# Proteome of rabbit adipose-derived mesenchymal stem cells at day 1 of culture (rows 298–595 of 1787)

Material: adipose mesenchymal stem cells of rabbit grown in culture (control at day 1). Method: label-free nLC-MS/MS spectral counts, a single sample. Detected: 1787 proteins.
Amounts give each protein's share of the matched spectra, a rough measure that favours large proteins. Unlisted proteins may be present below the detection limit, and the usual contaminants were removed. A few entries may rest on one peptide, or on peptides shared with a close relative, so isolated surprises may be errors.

RPS7 (Small ribosomal subunit protein eS7) from Bos taurus: 0.079%; ACTR2 (Actin-related protein 2) from Bos taurus: 0.079%; RAN (GTP-binding nuclear protein Ran) from Bos taurus: 0.079%; RPL8 (Large ribosomal subunit protein uL2) from Bos taurus: 0.079%; ERP44 (Endoplasmic reticulum resident protein 44) from Homo sapiens: 0.079%; PCK2 (Phosphoenolpyruvate carboxykinase [GTP], mitochondrial) from Homo sapiens: 0.079%; MSN (Moesin) from Homo sapiens: 0.079%; ANXA8 (Annexin A8) from Oryctolagus cuniculus: 0.079%; EIF3B (Eukaryotic translation initiation factor 3 subunit B) from Homo sapiens: 0.079%; ABCF2 (ATP-binding cassette sub-family F member 2) from Homo sapiens: 0.079%; VARS1 (Valine--tRNA ligase) from Homo sapiens: 0.079%; EIF4A3 (Eukaryotic initiation factor 4A-III) from Bos taurus: 0.079%; CTNND1 (Catenin delta-1) from Homo sapiens: 0.079%; USP14 (Ubiquitin carboxyl-terminal hydrolase 14) from Oryctolagus cuniculus: 0.079%; DNM2 (Dynamin-2) from Homo sapiens: 0.079%; SUPT5H (Transcription elongation factor SPT5) from Homo sapiens: 0.079%; QARS1 (Glutamine--tRNA ligase) from Bos taurus: 0.079%; COPS4 (COP9 signalosome complex subunit 4) from Bos taurus: 0.079%; EIF3M (Eukaryotic translation initiation factor 3 subunit M) from Bos taurus: 0.075%.
DSTN (Destrin) from Bos taurus: 0.075%; SEC63 (Translocation protein SEC63 homolog) from Homo sapiens: 0.075%; RAB2A (Ras-related protein Rab-2A) from Homo sapiens: 0.075%; RPL26L1 (Ribosomal protein uL24-like) from Homo sapiens: 0.075%; PHGDH (D-3-phosphoglycerate dehydrogenase) from Homo sapiens: 0.075%; CS (Citrate synthase, mitochondrial) from Bos taurus: 0.075%; HNRNPH3 (Heterogeneous nuclear ribonucleoprotein H3) from Homo sapiens: 0.075%; DDX5 (Probable ATP-dependent RNA helicase DDX5) from Homo sapiens: 0.075%; SEPTIN9 (Septin-9) from Homo sapiens: 0.075%; ABCC1 (Multidrug resistance-associated protein 1) from Homo sapiens: 0.075%; NCKAP1 (Nck-associated protein 1) from Homo sapiens: 0.075%; CTNNB1 (Catenin beta-1) from Bos taurus: 0.075%; EMC1 (ER membrane protein complex subunit 1) from Homo sapiens: 0.075%; UGGT1 (UDP-glucose:glycoprotein glucosyltransferase 1) from Homo sapiens: 0.075%; NAA15 (N-alpha-acetyltransferase 15, NatA auxiliary subunit) from Homo sapiens: 0.075%; CLU (Clusterin) from Bos taurus: 0.07%; SEC23IP (SEC23-interacting protein) from Homo sapiens: 0.07%; EIF3F (Eukaryotic translation initiation factor 3 subunit F) from Homo sapiens: 0.07%; CAP1 (Adenylyl cyclase-associated protein 1) from Homo sapiens: 0.07%.
PLOD2 (Procollagen-lysine,2-oxoglutarate 5-dioxygenase 2) from Homo sapiens: 0.07%; ATL3 (Atlastin-3) from Homo sapiens: 0.07%; FBL (rRNA 2'-O-methyltransferase fibrillarin) from Homo sapiens: 0.07%; ACTR1A (Alpha-centractin) from Homo sapiens: 0.07%; RPL18 (Large ribosomal subunit protein eL18) from Bos taurus: 0.07%; RPS10 (Small ribosomal subunit protein eS10) from Bos taurus: 0.07%; NUP205 (Nuclear pore complex protein Nup205) from Homo sapiens: 0.07%; NAP1L1 (Nucleosome assembly protein 1-like 1) from Bos taurus: 0.07%; MYL6 (Myosin light polypeptide 6) from Bos taurus: 0.07%; GARS1 (Glycine--tRNA ligase) from Homo sapiens: 0.07%; G3BP1 (Ras GTPase-activating protein-binding protein 1) from Bos taurus: 0.07%; FASN (Fatty acid synthase) from Homo sapiens: 0.07%; SRP68 (Signal recognition particle subunit SRP68) from Homo sapiens: 0.07%; CTPS1 (CTP synthase 1) from Homo sapiens: 0.07%; SERPINH1 (Serpin H1) from Homo sapiens: 0.07%; CUL4A (Cullin-4A) from Homo sapiens: 0.07%; SSRP1 (FACT complex subunit SSRP1) from Homo sapiens: 0.07%; LONP1 (Lon protease homolog, mitochondrial) from Homo sapiens: 0.07%; LARP1 (La-related protein 1) from Homo sapiens: 0.07%.
CTNNA1 (Catenin alpha-1) from Oryctolagus cuniculus: 0.07%; ETF1 (Eukaryotic peptide chain release factor subunit 1) from Oryctolagus cuniculus: 0.07%; ASPH (Aspartyl/asparaginyl beta-hydroxylase) from Homo sapiens: 0.07%; LRPPRC (Leucine-rich PPR motif-containing protein, mitochondrial) from Homo sapiens: 0.07%; EPB41L2 (Band 4.1-like protein 2) from Homo sapiens: 0.07%; ACTN4 (Alpha-actinin-4) from Bos taurus: 0.07%; CLPTM1 (Putative lipid scramblase CLPTM1) from Homo sapiens: 0.066%; HP1BP3 (Heterochromatin protein 1-binding protein 3) from Homo sapiens: 0.066%; CNN3 (Calponin-3) from Bos taurus: 0.066%; SRSF1 (Serine/arginine-rich splicing factor 1) from Bos taurus: 0.066%; DNAJA2 (DnaJ homolog subfamily A member 2) from Homo sapiens: 0.066%; PLOD3 (Multifunctional procollagen lysine hydroxylase and glycosyltransferase LH3) from Homo sapiens: 0.066%; APOE (Apolipoprotein E) from Bos taurus: 0.066%; SDHA (Succinate dehydrogenase [ubiquinone] flavoprotein subunit, mitochondrial) from Homo sapiens: 0.066%; DNAJA1 (DnaJ homolog subfamily A member 1) from Bos taurus: 0.066%; TMED10 (Transmembrane emp24 domain-containing protein 10) from Oryctolagus cuniculus: 0.066%; RPS18 (Small ribosomal subunit protein uS13) from Bos taurus: 0.066%; MDH2 (Malate dehydrogenase, mitochondrial) from Bos taurus: 0.066%; TMED9 (Transmembrane emp24 domain-containing protein 9) from Bos taurus: 0.066%.
ECPAS (Proteasome adapter and scaffold protein ECM29) from Homo sapiens: 0.066%; CKAP4 (Cytoskeleton-associated protein 4) from Homo sapiens: 0.066%; EPHX1 (Epoxide hydrolase 1) from Oryctolagus cuniculus: 0.066%; SRP72 (Signal recognition particle subunit SRP72) from Homo sapiens: 0.066%; SMC3 (Structural maintenance of chromosomes protein 3) from Homo sapiens: 0.066%; TAGLN2 (Transgelin-2) from Homo sapiens: 0.066%; MCM7 (DNA replication licensing factor MCM7) from Bos taurus: 0.066%; P3H1 (Prolyl 3-hydroxylase 1) from Homo sapiens: 0.066%; IDE (Insulin-degrading enzyme) from Homo sapiens: 0.066%; FKBP10 (Peptidyl-prolyl cis-trans isomerase FKBP10) from Homo sapiens: 0.066%; AP2A2 (AP-2 complex subunit alpha-2) from Homo sapiens: 0.066%; RTCB (RNA-splicing ligase RtcB homolog) from Homo sapiens: 0.066%; MCM5 (DNA replication licensing factor MCM5) from Homo sapiens: 0.066%; DPYSL2 (Dihydropyrimidinase-related protein 2) from Bos taurus: 0.066%; PALLD (Palladin) from Homo sapiens: 0.066%; NAMPT (Nicotinamide phosphoribosyltransferase) from Homo sapiens: 0.066%; UBA2 (SUMO-activating enzyme subunit 2) from Homo sapiens: 0.066%; PPP1CB (Serine/threonine-protein phosphatase PP1-beta catalytic subunit) from Oryctolagus cuniculus: 0.062%; IDH3A (Isocitrate dehydrogenase [NAD] subunit alpha, mitochondrial) from Homo sapiens: 0.062%.
KHSRP (Far upstream element-binding protein 2) from Homo sapiens: 0.062%; LMAN2 (Vesicular integral-membrane protein VIP36) from Homo sapiens: 0.062%; SLC25A12 (Electrogenic aspartate/glutamate antiporter SLC25A12, mitochondrial) from Homo sapiens: 0.062%; TMEM43 (Transmembrane protein 43) from Homo sapiens: 0.062%; PSAT1 (Phosphoserine aminotransferase) from Oryctolagus cuniculus: 0.062%; EIF3H (Eukaryotic translation initiation factor 3 subunit H) from Homo sapiens: 0.062%; COPS5 (COP9 signalosome complex subunit 5) from Homo sapiens: 0.062%; LMAN1 (Protein ERGIC-53) from Homo sapiens: 0.062%; ELAVL1 (ELAV-like protein 1) from Homo sapiens: 0.062%; LGALS3 (Galectin-3) from Oryctolagus cuniculus: 0.062%; MAPK3 (Mitogen-activated protein kinase 3) from Homo sapiens: 0.062%; GANAB (Neutral alpha-glucosidase AB) from Homo sapiens: 0.062%; YBX1 (Y-box-binding protein 1) from Bos taurus: 0.062%; NCL (Nucleolin) from Homo sapiens: 0.062%; RPL23A (Large ribosomal subunit protein uL23) from Bos taurus: 0.062%; VAPA (Vesicle-associated membrane protein-associated protein A) from Homo sapiens: 0.062%; ARL8B (ADP-ribosylation factor-like protein 8B) from Bos taurus: 0.062%; RPLP2 (Large ribosomal subunit protein P2) from Homo sapiens: 0.062%; RPL12 (Large ribosomal subunit protein uL11) from Bos taurus: 0.062%.
KARS1 (Lysine--tRNA ligase) from Homo sapiens: 0.062%; GNAQ (Guanine nucleotide-binding protein G(q) subunit alpha) from Homo sapiens: 0.062%; HNRNPC (Heterogeneous nuclear ribonucleoprotein C) from Oryctolagus cuniculus: 0.062%; CRTAP (Cartilage-associated protein) from Homo sapiens: 0.062%; HNRNPUL2 (Heterogeneous nuclear ribonucleoprotein U-like protein 2) from Homo sapiens: 0.062%; TPT1 (Translationally-controlled tumor protein) from Oryctolagus cuniculus: 0.062%; COL1A2 (Collagen alpha-2(I) chain) from Oryctolagus cuniculus: 0.062%; HNRNPR (Heterogeneous nuclear ribonucleoprotein R) from Homo sapiens: 0.062%; SMARCC2 (SWI/SNF complex subunit SMARCC2) from Homo sapiens: 0.062%; SNX2 (Sorting nexin-2) from Bos taurus: 0.062%; DDX19A (ATP-dependent RNA helicase DDX19A) from Bos taurus: 0.062%; COL14A1 (Collagen alpha-1(XIV) chain) from Homo sapiens: 0.062%; UTRN (Utrophin) from Homo sapiens: 0.062%; MCM4 (DNA replication licensing factor MCM4) from Homo sapiens: 0.062%; SUPT16H (FACT complex subunit SPT16) from Homo sapiens: 0.062%; GBF1 (Golgi-specific brefeldin A-resistance guanine nucleotide exchange factor 1) from Homo sapiens: 0.062%; DDB1 (DNA damage-binding protein 1) from Bos taurus: 0.062%; ATP6V0A1 (V-type proton ATPase 116 kDa subunit a 1) from Bos taurus: 0.062%; PDHA1 (Pyruvate dehydrogenase E1 component subunit alpha, somatic form, mitochondrial) from Bos taurus: 0.062%.
HNRNPD (Heterogeneous nuclear ribonucleoprotein D0) from Homo sapiens: 0.062%; SRPRA (Signal recognition particle receptor subunit alpha) from Bos taurus: 0.062%; SLC25A3 (Solute carrier family 25 member 3) from Bos taurus: 0.062%; CKAP5 (Cytoskeleton-associated protein 5) from Homo sapiens: 0.062%; RARS1 (Arginine--tRNA ligase, cytoplasmic) from Homo sapiens: 0.062%; MCM3 (DNA replication licensing factor MCM3) from Homo sapiens: 0.062%; PABPC4 (Polyadenylate-binding protein 4) from Homo sapiens: 0.062%; RCN3 (Reticulocalbin-3) from Homo sapiens: 0.057%; SRRM1 (Serine/arginine repetitive matrix protein 1) from Homo sapiens: 0.057%; EEF1B (Elongation factor 1-beta) from Oryctolagus cuniculus: 0.057%; RPL19 (Large ribosomal subunit protein eL19) from Bos taurus: 0.057%; SEPTIN11 (Septin-11) from Bos taurus: 0.057%; NOP58 (Nucleolar protein 58) from Homo sapiens: 0.057%; DHRS4 (Dehydrogenase/reductase SDR family member 4) from Oryctolagus cuniculus: 0.057%; MTREX (Exosome RNA helicase MTR4) from Homo sapiens: 0.057%; UQCRC1 (Cytochrome b-c1 complex subunit 1, mitochondrial) from Homo sapiens: 0.057%; RPL32 (Large ribosomal subunit protein eL32) from Bos taurus: 0.057%; RPS17 (Small ribosomal subunit protein eS17) from Homo sapiens: 0.057%; RPS15 (Small ribosomal subunit protein uS19) from Homo sapiens: 0.057%.
RPL18A (Large ribosomal subunit protein eL20) from Bos taurus: 0.057%; RPL30 (Large ribosomal subunit protein eL30) from Bos taurus: 0.057%; S100A11 (Protein S100-A11) from Oryctolagus cuniculus: 0.057%; GPI (Glucose-6-phosphate isomerase) from Oryctolagus cuniculus: 0.057%; SAE1 (SUMO-activating enzyme subunit 1) from Bos taurus: 0.057%; SACM1L (Phosphatidylinositol-3-phosphatase SAC1) from Homo sapiens: 0.057%; STT3B (Dolichyl-diphosphooligosaccharide--protein glycosyltransferase subunit STT3B) from Homo sapiens: 0.057%; RPS19 (Small ribosomal subunit protein eS19) from Bos taurus: 0.057%; FAM120A (Constitutive coactivator of PPAR-gamma-like protein 1) from Bos taurus: 0.057%; COL12A1 (Collagen alpha-1(XII) chain) from Oryctolagus cuniculus: 0.057%; HK2 (Hexokinase-2) from Homo sapiens: 0.057%; MTHFD1 (C-1-tetrahydrofolate synthase, cytoplasmic) from Homo sapiens: 0.057%; BZW2 (eIF5-mimic protein 1) from Homo sapiens: 0.057%; TOP1 (DNA topoisomerase 1) from Homo sapiens: 0.057%; HERC4 (Probable E3 ubiquitin-protein ligase HERC4) from Homo sapiens: 0.057%; RBM14 (RNA-binding protein 14) from Bos taurus: 0.057%; SRRM2 (Serine/arginine repetitive matrix protein 2) from Homo sapiens: 0.057%; DCTN1 (Dynactin subunit 1) from Homo sapiens: 0.057%; MYO5A (Unconventional myosin-Va) from Homo sapiens: 0.057%.
SMC4 (Structural maintenance of chromosomes protein 4) from Homo sapiens: 0.057%; RPS16 (Small ribosomal subunit protein uS9) from Bos taurus: 0.057%; PDIA4 (Protein disulfide-isomerase A4) from Homo sapiens: 0.057%; AP2M1 (AP-2 complex subunit mu) from Bos taurus: 0.057%; ATP13A1 (Endoplasmic reticulum transmembrane helix translocase) from Homo sapiens: 0.053%; PRDX1 (Peroxiredoxin-1) from Homo sapiens: 0.053%; RAP1B (Ras-related protein Rap-1b) from Bos taurus: 0.053%; NAT10 (RNA cytidine acetyltransferase) from Homo sapiens: 0.053%; FARSB (Phenylalanine--tRNA ligase beta subunit) from Homo sapiens: 0.053%; SLMAP (Sarcolemmal membrane-associated protein) from Oryctolagus cuniculus: 0.053%; TXNL1 (Thioredoxin-like protein 1) from Homo sapiens: 0.053%; SF3A3 (Splicing factor 3A subunit 3) from Homo sapiens: 0.053%; DYNC1I2 (Cytoplasmic dynein 1 intermediate chain 2) from Bos taurus: 0.053%; ATIC (Bifunctional purine biosynthesis protein ATIC) from Bos taurus: 0.053%; DDX21 (Nucleolar RNA helicase 2) from Homo sapiens: 0.053%; CDC42 (Cell division control protein 42 homolog) from Bos taurus: 0.053%; TM9SF3 (Transmembrane 9 superfamily member 3) from Homo sapiens: 0.053%; RPS14 (Small ribosomal subunit protein uS11) from Homo sapiens: 0.053%; CSNK2A1 (Casein kinase II subunit alpha) from Bos taurus: 0.053%.
XPNPEP1 (Xaa-Pro aminopeptidase 1) from Homo sapiens: 0.053%; TRA2B (Transformer-2 protein homolog beta) from Bos taurus: 0.053%; RPL23 (Large ribosomal subunit protein uL14) from Bos taurus: 0.053%; APPL1 (DCC-interacting protein 13-alpha) from Homo sapiens: 0.053%; RPN2 (Dolichyl-diphosphooligosaccharide--protein glycosyltransferase subunit 2) from Homo sapiens: 0.053%; RPL27 (Large ribosomal subunit protein eL27) from Bos taurus: 0.053%; LACTB (Serine beta-lactamase-like protein LACTB, mitochondrial) from Bos taurus: 0.053%; SET (Protein SET) from Homo sapiens: 0.053%; RPL21 (Large ribosomal subunit protein eL21) from Homo sapiens: 0.053%; ARL1 (ADP-ribosylation factor-like protein 1) from Bos taurus: 0.053%; NFKB2 (Nuclear factor NF-kappa-B p100 subunit) from Homo sapiens: 0.053%; MTHFD1L (Monofunctional C1-tetrahydrofolate synthase, mitochondrial) from Homo sapiens: 0.053%; CAMK2D (Calcium/calmodulin-dependent protein kinase type II subunit delta) from Oryctolagus cuniculus: 0.053%; OLA1 (Obg-like ATPase 1) from Bos taurus: 0.053%; HSPH1 (Heat shock protein 105 kDa) from Bos taurus: 0.053%; FLOT2 (Flotillin-2) from Homo sapiens: 0.053%; SF3B2 (Splicing factor 3B subunit 2) from Homo sapiens: 0.053%; NIBAN2 (Protein Niban 2) from Homo sapiens: 0.053%; VDAC3 (Non-selective voltage-gated ion channel VDAC3) from Oryctolagus cuniculus: 0.053%.
RAB7A (Ras-related protein Rab-7a) from Homo sapiens: 0.053%; KPNA6 (Importin subunit alpha-7) from Bos taurus: 0.053%; CLINT1 (Clathrin interactor 1) from Homo sapiens: 0.053%; GTPBP4 (GTP-binding protein 4) from Homo sapiens: 0.053%; PRPS1 (Ribose-phosphate pyrophosphokinase 1) from Bos taurus: 0.053%; LETM1 (Mitochondrial proton/calcium exchanger protein) from Homo sapiens: 0.053%; SERBP1 (SERPINE1 mRNA-binding protein 1) from Homo sapiens: 0.053%; MAP1A (Microtubule-associated protein 1A) from Homo sapiens: 0.053%; FSCN1 (Fascin) from Homo sapiens: 0.053%; ITGB1 (Integrin beta-1) from Bos taurus: 0.053%; SMC2 (Structural maintenance of chromosomes protein 2) from Homo sapiens: 0.053%; PPA1 (Inorganic pyrophosphatase) from Homo sapiens: 0.048%; TM9SF4 (Transmembrane 9 superfamily member 4) from Homo sapiens: 0.048%; BAG6 (Large proline-rich protein BAG6) from Homo sapiens: 0.048%; TRAP1 (Heat shock protein 75 kDa, mitochondrial) from Homo sapiens: 0.048%; RPS13 (Small ribosomal subunit protein uS15) from Bos taurus: 0.048%; FUBP3 (Far upstream element-binding protein 3) from Homo sapiens: 0.048%; MARS1 (Methionine--tRNA ligase, cytoplasmic) from Homo sapiens: 0.048%; ESYT2 (Extended synaptotagmin-2) from Homo sapiens: 0.048%.
CMPK1 (UMP-CMP kinase) from Homo sapiens: 0.048%; YES1 (Tyrosine-protein kinase Yes) from Homo sapiens: 0.048%; HDAC1 (Histone deacetylase 1) from Bos taurus: 0.048%; PPP2CB (Serine/threonine-protein phosphatase 2A catalytic subunit beta isoform) from Oryctolagus cuniculus: 0.048%; CCDC47 (PAT complex subunit CCDC47) from Homo sapiens: 0.048%; BGN (Biglycan) from Bos taurus: 0.048%; RAB14 (Ras-related protein Rab-14) from Homo sapiens: 0.048%; HSPB1 (Heat shock protein beta-1) from Bos taurus: 0.048%; CLU (Clusterin) from Oryctolagus cuniculus: 0.048%; LRRC59 (Leucine-rich repeat-containing protein 59) from Homo sapiens: 0.048%; RPS26 (Small ribosomal subunit protein eS26) from Bos taurus: 0.048%; GSTP1 (Glutathione S-transferase P) from Bos taurus: 0.048%; ARPC4 (Actin-related protein 2/3 complex subunit 4) from Bos taurus: 0.048%; DDX6 (Probable ATP-dependent RNA helicase DDX6) from Homo sapiens: 0.048%; RPS23 (Small ribosomal subunit protein uS12) from Bos taurus: 0.048%; EIF2S2 (Eukaryotic translation initiation factor 2 subunit 2) from Oryctolagus cuniculus: 0.048%; CAVIN1 (Caveolae-associated protein 1) from Homo sapiens: 0.048%; MAN1A1 (Mannosyl-oligosaccharide 1,2-alpha-mannosidase IA) from Oryctolagus cuniculus: 0.048%; ATP5F1C (ATP synthase F(1) complex subunit gamma, mitochondrial) from Bos taurus: 0.048%.
RPS6 (Small ribosomal subunit protein eS6) from Bos taurus: 0.048%; SUCLG1 (Succinate--CoA ligase [ADP/GDP-forming] subunit alpha, mitochondrial) from Homo sapiens: 0.048%; KLC1 (Kinesin light chain 1) from Homo sapiens: 0.048%; SAR1A (Small COPII coat GTPase SAR1A) from Homo sapiens: 0.048%; CSRP1 (Cysteine and glycine-rich protein 1) from Homo sapiens: 0.048%; PPP2R5D (Serine/threonine-protein phosphatase 2A 56 kDa regulatory subunit delta isoform) from Oryctolagus cuniculus: 0.048%; VPS26B (Vacuolar protein sorting-associated protein 26B) from Homo sapiens: 0.048%; IPO9 (Importin-9) from Homo sapiens: 0.048%; SEC23B (Protein transport protein Sec23B) from Bos taurus: 0.048%; VCL (Vinculin) from Homo sapiens: 0.048%; ARHGEF2 (Rho guanine nucleotide exchange factor 2) from Homo sapiens: 0.048%; NCAM1 (Neural cell adhesion molecule 1) from Homo sapiens: 0.048%; SNX1 (Sorting nexin-1) from Homo sapiens: 0.048%; FNDC3B (Fibronectin type III domain-containing protein 3B) from Homo sapiens: 0.048%; OSBP (Oxysterol-binding protein 1) from Oryctolagus cuniculus: 0.048%; EIF3D (Eukaryotic translation initiation factor 3 subunit D) from Bos taurus: 0.048%; SMC1A (Structural maintenance of chromosomes protein 1A) from Bos taurus: 0.048%; ANXA5 (Annexin A5) from Bos taurus: 0.048%; THBS1 (Thrombospondin-1) from Homo sapiens: 0.048%.
PCBP2 (Poly(rC)-binding protein 2) from Homo sapiens: 0.048%; EIF5 (Eukaryotic translation initiation factor 5) from Homo sapiens: 0.048%; ATP2A1 (Sarcoplasmic/endoplasmic reticulum calcium ATPase 1) from Oryctolagus cuniculus: 0.048%; TUBB6 (Tubulin beta-6 chain) from Bos taurus: 0.048%; ACO1 (Cytoplasmic aconitate hydratase) from Oryctolagus cuniculus: 0.048%; EZR (Ezrin) from Oryctolagus cuniculus: 0.048%; MAP4K4 (Mitogen-activated protein kinase kinase kinase kinase 4) from Homo sapiens: 0.048%; SMARCA4 (SWI/SNF-related matrix-associated actin-dependent regulator of chromatin subfamily A member 4) from Bos taurus: 0.048%; SEC22B (Vesicle-trafficking protein SEC22b) from Homo sapiens: 0.048%; SSR1 (Translocon-associated protein subunit alpha) from Homo sapiens: 0.048%; HADHA (Trifunctional enzyme subunit alpha, mitochondrial) from Homo sapiens: 0.048%; TNPO3 (Transportin-3) from Homo sapiens: 0.048%; SEC24A (Protein transport protein Sec24A) from Bos taurus: 0.048%; SRP54 (Signal recognition particle subunit SRP54) from Bos taurus: 0.048%; PTGR1 (Prostaglandin reductase 1) from Oryctolagus cuniculus: 0.048%; PTK7 (Inactive tyrosine-protein kinase 7) from Homo sapiens: 0.048%; ANXA11 (Annexin A11) from Oryctolagus cuniculus: 0.048%; PDS5B (Sister chromatid cohesion protein PDS5 homolog B) from Homo sapiens: 0.048%; COLGALT1 (Procollagen galactosyltransferase 1) from Homo sapiens: 0.048%.
ABCF1 (ATP-binding cassette sub-family F member 1) from Homo sapiens: 0.048%; ARPC3 (Actin-related protein 2/3 complex subunit 3) from Bos taurus: 0.048%; SRSF6 (Serine/arginine-rich splicing factor 6) from Homo sapiens: 0.044%; TPP2 (Tripeptidyl-peptidase 2) from Bos taurus: 0.044%; U2SURP (U2 snRNP-associated SURP motif-containing protein) from Homo sapiens: 0.044%; RBPMS (RNA-binding protein with multiple splicing) from Homo sapiens: 0.044%; HMGB1 (High mobility group protein B1) from Bos taurus: 0.044%; UBAP2L (Ubiquitin-associated protein 2-like) from Homo sapiens: 0.044%; NMT1 (Glycylpeptide N-tetradecanoyltransferase 1) from Homo sapiens: 0.044%; CAV1 (Caveolin-1) from Oryctolagus cuniculus: 0.044%; PPME1 (Protein phosphatase methylesterase 1) from Bos taurus: 0.044%; SERPINA5 (Plasma serine protease inhibitor) from Bos taurus: 0.044%; ATP1B3 (Sodium/potassium-transporting ATPase subunit beta-3) from Oryctolagus cuniculus: 0.044%.